lipf – Lipase, Danio rerio

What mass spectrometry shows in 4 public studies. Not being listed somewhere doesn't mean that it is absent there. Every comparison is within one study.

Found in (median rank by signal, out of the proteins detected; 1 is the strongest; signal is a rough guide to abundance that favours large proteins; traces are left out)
  liver [no. 1300 of 5200 (1 study)]
  larval trunk [no. 3000 of 6800 (1 study)]
  larva [no. 3100 of 6000 (1 study)]
  PAC2 cells [no. 3700 of 6400 (1 study)]

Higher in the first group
  day 14 (stationary phase) vs day 8 (exponential phase) [zebrafish PAC2 embryonic cell line cultured cells]: 2.9-fold (n=4)
  day 28 (late stationary phase) vs day 4 (early exponential phase) [zebrafish PAC2 embryonic cell line cultured cells]: 2.7-fold (n=3)
  day 18 (early stationary phase) vs day 7 (mid-exponential phase) [zebrafish PAC2 embryonic cell line cultured cells]: 1.9-fold (n=3)